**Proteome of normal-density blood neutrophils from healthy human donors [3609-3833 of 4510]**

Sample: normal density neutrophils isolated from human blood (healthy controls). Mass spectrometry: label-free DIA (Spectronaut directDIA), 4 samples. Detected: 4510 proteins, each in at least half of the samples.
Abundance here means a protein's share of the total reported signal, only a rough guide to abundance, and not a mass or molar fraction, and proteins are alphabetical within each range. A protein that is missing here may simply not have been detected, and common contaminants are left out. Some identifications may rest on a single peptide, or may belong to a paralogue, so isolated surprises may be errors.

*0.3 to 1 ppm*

| gene | accession | protein |
| --- | --- | --- |
| ABCB7 | O75027 | Iron-sulfur clusters transporter ABCB7, mitochondrial |
| ACOX3 | O15254 | Peroxisomal acyl-coenzyme A oxidase 3 |
| ACYP2 | P14621 | Acylphosphatase-2 |
| ADO | Q96SZ5 | 2-aminoethanethiol dioxygenase |
| AKR1B1 | P15121 | Aldo-keto reductase family 1 member B1 |
| ALG3 | Q92685 | Dol-P-Man:Man(5)GlcNAc(2)-PP-Dol alpha-1,3-mannosyltransferase |
| ANKLE2 | Q86XL3 | Ankyrin repeat and LEM domain-containing protein 2 |
| ANKRD13D | Q6ZTN6 | Ankyrin repeat domain-containing protein 13D |
| ANKRD28 | O15084 | Serine/threonine-protein phosphatase 6 regulatory ankyrin repeat subunit A |
| AP1S1 | P61966 | AP-1 complex subunit sigma-1A |
| AP4B1 | Q9Y6B7 | AP-4 complex subunit beta-1 |
| AP5Z1 | O43299 | AP-5 complex subunit zeta-1 |
| APLP2 | Q06481 | Amyloid beta precursor like protein 2 |
| APOH | P02749 | Beta-2-glycoprotein 1 |
| ARIH1 | Q9Y4X5 | E3 ubiquitin-protein ligase ARIH1 |
| ARMC1 | Q9NVT9 | Armadillo repeat-containing protein 1 |
| ATP6V0A2 | Q9Y487 | V-type proton ATPase 116 kDa subunit a 2 |
| B3GAT3 | O94766 | Galactosylgalactosylxylosylprotein 3-beta-glucuronosyltransferase 3 |
| BAG1 | Q99933 | BAG family molecular chaperone regulator 1 |
| BCAT2 | O15382 | Branched-chain-amino-acid aminotransferase, mitochondrial |
| BOD1L1 | Q8NFC6 | Biorientation of chromosomes in cell division protein 1-like 1 |
| BTN2A1 | Q7KYR7 | Butyrophilin subfamily 2 member A1 |
| C11orf98 | E9PRG8 | Uncharacterized protein C11orf98 |
| C16orf54 | Q6UWD8 | Transmembrane protein C16orf54 |
| CDK12 | Q9NYV4 | Cyclin-dependent kinase 12 |
| CEP43 | O95684 | Centrosomal protein 43 |
| CFB | P00751 | Complement factor B |
| CHAMP1 | Q96JM3 | Chromosome alignment-maintaining phosphoprotein 1 |
| CHMP7 | Q8WUX9 | Charged multivesicular body protein 7 |
| CLEC2B | Q92478 | C-type lectin domain family 2 member B |
| CLN3 | Q13286 | Battenin |
| CLPTM1 | O96005 | Putative lipid scramblase CLPTM1 |
| CLPTM1L | Q96KA5 | Lipid scramblase CLPTM1L |
| CLU | P10909 | Clusterin |
| CNOT9 | Q92600 | CCR4-NOT transcription complex subunit 9 |
| CPVL | Q9H3G5 | Probable serine carboxypeptidase CPVL |
| CRELD2 | Q6UXH1 | Protein disulfide isomerase CRELD2 |
| CRK | P46108 | Adapter molecule crk |
| CTDNEP1 | O95476 | CTD nuclear envelope phosphatase 1 |
| CXCL1 | P09341 | Growth-regulated alpha protein |
| CYP27A1 | Q02318 | Sterol 26-hydroxylase, mitochondrial |
| DDB2 | Q92466 | DNA damage-binding protein 2 |
| DDX60L | Q5H9U9 | Probable ATP-dependent RNA helicase DDX60-like |
| DENND1A | Q8TEH3 | DENN domain-containing protein 1A |
| DERL2 | Q9GZP9 | Derlin-2 |
| DGAT2 | Q96PD7 | Diacylglycerol O-acyltransferase 2 |
| DHODH | Q02127 | Dihydroorotate dehydrogenase (quinone), mitochondrial |
| DHRSX | Q8N5I4 | Polyprenol dehydrogenase |
| DICER1 | Q9UPY3 | Endoribonuclease Dicer |
| DPEP2 | Q9H4A9 | Dipeptidase 2 |
| DSN1 | Q9H410 | Kinetochore-associated protein DSN1 homolog |
| DTD1 | Q8TEA8 | D-aminoacyl-tRNA deacylase 1 |
| EEPD1 | Q7L9B9 | Endonuclease/exonuclease/phosphatase family domain-containing protein 1 |
| EIF2B4 | Q9UI10 | Translation initiation factor eIF2B subunit delta |
| EMC7 | Q9NPA0 | Endoplasmic reticulum membrane protein complex subunit 7 |
| EPG5 | Q9HCE0 | Ectopic P granules protein 5 homolog |
| EXOSC2 | Q13868 | Exosome complex component RRP4 |
| FAM91A1 | Q658Y4 | Protein FAM91A1 |
| FHOD1 | Q9Y613 | FH1/FH2 domain-containing protein 1 |
| FLAD1 | Q8NFF5 | FAD synthase |
| GABPB1 | Q06547 | GA-binding protein subunit beta-1 |
| GALNT3 | Q14435 | Polypeptide N-acetylgalactosaminyltransferase 3 |
| GLMN | Q92990 | Glomulin |
| GNG2 | P59768 | Guanine nucleotide-binding protein G(I)/G(S)/G(O) subunit gamma-2 |
| GOSR2 | O14653 | Golgi SNAP receptor complex member 2 |
| GP1BA | P07359 | Platelet glycoprotein Ib alpha chain |
| GPR89A/GPR89B | B7ZAQ6 | Golgi pH regulator A |
| GRAMD4 | Q6IC98 | GRAM domain-containing protein 4 |
| GTF2I | P78347 | General transcription factor II-I |
| GTPBP2 | Q9BX10 | GTP-binding protein 2 |
| HAAO | P46952 | 3-hydroxyanthranilate 3,4-dioxygenase |
| HEATR5B | Q9P2D3 | HEAT repeat-containing protein 5B |
| HSD17B7 | P56937 | 3-keto-steroid reductase/17-beta-hydroxysteroid dehydrogenase 7 |
| HSD17B8 | Q92506 | (3R)-3-hydroxyacyl-CoA dehydrogenase |
| HSDL1 | Q3SXM5 | Inactive hydroxysteroid dehydrogenase-like protein 1 |
| HYI | Q5T013 | Putative hydroxypyruvate isomerase |
| IDI1 | Q13907 | Isopentenyl-diphosphate Delta-isomerase 1 |
| IFI44 | Q8TCB0 | Interferon-induced protein 44 |
| IFNGR1 | P15260 | Interferon gamma receptor 1 |
| IGKV2-28/IGKV2D-29/IGKV2D-30/… | A0A075B6P5 | Immunoglobulin kappa variable 2-28 |
| IMPACT | Q9P2X3 | Protein IMPACT |
| INTS11 | Q5TA45 | Integrator complex subunit 11 |
| INTS2 | Q9H0H0 | Integrator complex subunit 2 |
| INTS7 | Q9NVH2 | Integrator complex subunit 7 |
| IRF2 | P14316 | Interferon regulatory factor 2 |
| IRF9 | Q00978 | Interferon regulatory factor 9 |
| ITGA9 | Q13797 | Integrin alpha-9 |
| ITIH4 | Q14624 | Inter-alpha-trypsin inhibitor heavy chain H4 |
| JAK2 | O60674 | Tyrosine-protein kinase JAK2 |
| JUNB | P17275 | Transcription factor JunB |
| KDELR1 | P24390 | ER lumen protein-retaining receptor 1 |
| KIF21B | O75037 | Kinesin-like protein KIF21B |
| KRTCAP2 | Q8N6L1 | Dolichyl-diphosphooligosaccharide--protein glycosyltransferase subunit KCP2 |
| KTN1 | Q86UP2 | Kinectin |
| LAGE3 | Q14657 | EKC/KEOPS complex subunit LAGE3 |
| LGALS7 | P47929 | Galectin-7 |
| LGALSL | Q3ZCW2 | Galectin-related protein |
| LMBRD1 | Q9NUN5 | Lysosomal cobalamin transport escort protein LMBD1 |
| LRSAM1 | Q6UWE0 | E3 ubiquitin-protein ligase LRSAM1 |
| LSM14B | Q9BX40 | Protein LSM14 homolog B |
| LY96 | Q9Y6Y9 | Lymphocyte antigen 96 |
| MAP3K5 | Q99683 | Mitogen-activated protein kinase kinase kinase 5 |
| MARCHF5 | Q9NX47 | E3 ubiquitin-protein ligase MARCHF5 |
| MAU2 | Q9Y6X3 | MAU2 chromatid cohesion factor homolog |
| MEAK7 | Q6P9B6 | MTOR-associated protein MEAK7 |
| METAP2 | P50579 | Methionine aminopeptidase 2 |
| METTL3 | Q86U44 | N(6)-adenosine-methyltransferase catalytic subunit METTL3 |
| MICOS13 | Q5XKP0 | MICOS complex subunit MIC13 |
| MIER1 | Q8N108 | Mesoderm induction early response protein 1 |
| MLF2 | Q15773 | Myeloid leukemia factor 2 |
| MMTAG2 | Q9BU76 | Multiple myeloma tumor-associated protein 2 |
| MRGBP | Q9NV56 | MRG/MORF4L-binding protein |
| MRPL12 | P52815 | Large ribosomal subunit protein bL12m |
| MT-ND2 | P03891 | NADH-ubiquinone oxidoreductase chain 2 |
| MTCH1 | Q9NZJ7 | Mitochondrial carrier homolog 1 |
| MTMR10 | Q9NXD2 | Myotubularin-related protein 10 |
| MYL4 | P12829 | Myosin light chain 4 |
| MZT2B | Q6NZ67 | Mitotic-spindle organizing protein 2B |
| NCAPG | Q9BPX3 | Condensin complex subunit 3 |
| NCOA5 | Q9HCD5 | Nuclear receptor coactivator 5 |
| NCOR1 | O75376 | Nuclear receptor corepressor 1 |
| NDC1 | Q9BTX1 | Nucleoporin NDC1 |
| NDUFS4 | O43181 | NADH dehydrogenase [ubiquinone] iron-sulfur protein 4, mitochondrial |
| NFKBIA | P25963 | NF-kappa-B inhibitor alpha |
| NFYB | P25208 | Nuclear transcription factor Y subunit beta |
| NGLY1 | Q96IV0 | Peptide-N(4)-(N-acetyl-beta-glucosaminyl)asparagine amidase |
| NKIRAS2 | Q9NYR9 | NF-kappa-B inhibitor-interacting Ras-like protein 2 |
| NR2C2 | P49116 | Nuclear receptor subfamily 2 group C member 2 |
| NSL1 | Q96IY1 | Kinetochore-associated protein NSL1 homolog |
| NTAN1 | Q96AB6 | Protein N-terminal asparagine amidohydrolase |
| NUDCD1 | Q96RS6 | NudC domain-containing protein 1 |
| OLAH | Q9NV23 | S-acyl fatty acid synthase thioesterase, medium chain |
| ORMDL3 | Q8N138 | ORM1-like protein 3 |
| OTUD6B | Q8N6M0 | Deubiquitinase OTUD6B |
| P4HA1 | P13674 | Prolyl 4-hydroxylase subunit alpha-1 |
| PAAF1 | Q9BRP4 | Proteasomal ATPase-associated factor 1 |
| PAXBP1 | Q9Y5B6 | PAX3- and PAX7-binding protein 1 |
| PDE12 | Q6L8Q7 | 2',5'-phosphodiesterase 12 |
| PDLIM1 | O00151 | PDZ and LIM domain protein 1 |
| PF4 | P02776 | Platelet factor 4 |
| PHF2 | O75151 | Lysine-specific demethylase PHF2 |
| PHOSPHO1 | Q8TCT1 | Phosphoethanolamine/phosphocholine phosphatase |
| PIGU | Q9H490 | GPI-anchor transamidase component PIGU |
| PIK3R5 | Q8WYR1 | Phosphoinositide 3-kinase regulatory subunit 5 |
| PIM2 | Q9P1W9 | Serine/threonine-protein kinase pim-2 |
| PITRM1 | Q5JRX3 | Presequence protease, mitochondrial |
| PMPCA | Q10713 | Mitochondrial-processing peptidase subunit alpha |
| PMPCB | O75439 | Mitochondrial-processing peptidase subunit beta |
| PPARD | Q03181 | Peroxisome proliferator-activated receptor delta |
| PPAT | Q06203 | Amidophosphoribosyltransferase |
| PPP2R5E | Q16537 | Serine/threonine-protein phosphatase 2A 56 kDa regulatory subunit epsilon isoform |
| PPP4R2 | Q9NY27 | Serine/threonine-protein phosphatase 4 regulatory subunit 2 |
| PRKACB | P22694 | cAMP-dependent protein kinase catalytic subunit beta |
| PRUNE2 | Q8WUY3 | Protein prune homolog 2 |
| PTER | Q96BW5 | N-acetyltaurine hydrolase |
| PTGES | O14684 | Prostaglandin E synthase |
| PTGR3 | Q8N4Q0 | Prostaglandin reductase 3 |
| PTRH2 | Q9Y3E5 | Peptidyl-tRNA hydrolase 2, mitochondrial |
| PUDP | Q08623 | Pseudouridine-5'-phosphatase |
| RASSF3 | Q86WH2 | Ras association domain-containing protein 3 |
| RBBP9 | O75884 | Serine hydrolase RBBP9 |
| RBM17 | Q96I25 | Splicing factor 45 |
| RCE1 | Q9Y256 | CAAX prenyl protease 2 |
| RCOR1 | Q9UKL0 | REST corepressor 1 |
| RGS2 | P41220 | Regulator of G-protein signaling 2 |
| RIMOC1 | A6NDU8 | RAB7A-interacting MON1-CCZ1 complex subunit 1 |
| RINL | Q6ZS11 | Ras and Rab interactor-like protein |
| RIT1 | Q92963 | GTP-binding protein Rit1 |
| RUNX3/RUNX2 | Q13761 | Runt-related transcription factor 3 |
| SAP30L | Q9HAJ7 | Histone deacetylase complex subunit SAP30L |
| SCLY | Q96I15 | Selenocysteine lyase |
| SELENOO | Q9BVL4 | Protein adenylyltransferase SelO, mitochondrial |
| SEMA4D | Q92854 | Semaphorin-4D |
| SEPHS2 | Q99611 | Selenide, water dikinase 2 |
| SERPINB11 | Q96P15 | Serpin B11 |
| SFSWAP | Q12872 | Splicing factor, suppressor of white-apricot homolog |
| SGK3 | Q96BR1 | Serine/threonine-protein kinase Sgk3 |
| SIGIRR | Q6IA17 | Single Ig IL-1-related receptor |
| SLC25A22 | Q9H936 | Mitochondrial glutamate carrier 1 |
| SP2 | Q02086 | Transcription factor Sp2 |
| SRSF5 | Q13243 | Serine/arginine-rich splicing factor 5 |
| STEAP3 | Q658P3 | Metalloreductase STEAP3 |
| STK11IP | Q8N1F8 | Serine/threonine-protein kinase 11-interacting protein |
| STK39 | Q9UEW8 | STE20/SPS1-related proline-alanine-rich protein kinase |
| SUPT4H1 | P63272 | Transcription elongation factor SPT4 |
| SUSD3 | Q96L08 | Sushi domain-containing protein 3 |
| SUZ12 | Q15022 | Polycomb protein SUZ12 |
| SYNRG | Q9UMZ2 | Synergin gamma |
| TAB2 | Q9NYJ8 | TGF-beta-activated kinase 1 and MAP3K7-binding protein 2 |
| TAX1BP1 | Q86VP1 | Tax1-binding protein 1 |
| TCOF1 | Q13428 | Treacle protein |
| TIMM50 | Q3ZCQ8 | Mitochondrial import inner membrane translocase subunit TIM50 |
| TMED1 | Q13445 | Transmembrane emp24 domain-containing protein 1 |
| TMEM126A | Q9H061 | Transmembrane protein 126A |
| TMEM164 | Q5U3C3 | Transmembrane protein 164 |
| TMEM165 | Q9HC07 | Putative divalent cation/proton antiporter TMEM165 |
| TMUB1 | Q9BVT8 | Transmembrane and ubiquitin-like domain-containing protein 1 |
| TOMM34 | Q15785 | Mitochondrial import receptor subunit TOM34 |
| TOR1AIP2 | Q8NFQ8 | Torsin-1A-interacting protein 2 |
| TPRKB | Q9Y3C4 | EKC/KEOPS complex subunit TPRKB |
| TRAF6 | Q9Y4K3 | TNF receptor-associated factor 6 |
| TRAM1 | Q15629 | Translocating chain-associated membrane protein 1 |
| TRIM26 | Q12899 | Tripartite motif-containing protein 26 |
| TRIM4 | Q9C037 | E3 ubiquitin-protein ligase TRIM4 |
| TRIM56 | Q9BRZ2 | E3 ubiquitin-protein ligase TRIM56 |
| TRIP13 | Q15645 | Pachytene checkpoint protein 2 homolog |
| UBE2A | P49459 | Ubiquitin-conjugating enzyme E2 A |
| UBE2O | Q9C0C9 | (E3-independent) E2 ubiquitin-conjugating enzyme |
| UBXN2B | Q14CS0 | UBX domain-containing protein 2B |
| UGDH | O60701 | UDP-glucose 6-dehydrogenase |
| UIMC1 | Q96RL1 | BRCA1-A complex subunit RAP80 |
| VPS37C | A5D8V6 | Vacuolar protein sorting-associated protein 37C |
| VPS45 | Q9NRW7 | Vacuolar protein sorting-associated protein 45 |
| WDR13 | Q9H1Z4 | WD repeat-containing protein 13 |
| WTAP | Q15007 | Pre-mRNA-splicing regulator WTAP |
| YIPF5 | Q969M3 | Protein YIPF5 |
| ZBED1 | O96006 | E3 SUMO-protein ligase ZBED1 |
| ZBTB8OS | Q8IWT0 | Protein archease |
| ZC3H18 | Q86VM9 | Zinc finger CCCH domain-containing protein 18 |
| ZDHHC2 | Q9UIJ5 | Palmitoyltransferase ZDHHC2 |
| ZDHHC3 | Q9NYG2 | Palmitoyltransferase ZDHHC3 |
| ZFYVE19 | Q96K21 | Abscission/NoCut checkpoint regulator |
| ZNF384 | Q8TF68 | Zinc finger protein 384 |
| ZNF524 | Q96C55 | Zinc finger protein 524 |
| ZNF638 | Q14966 | Zinc finger protein 638 |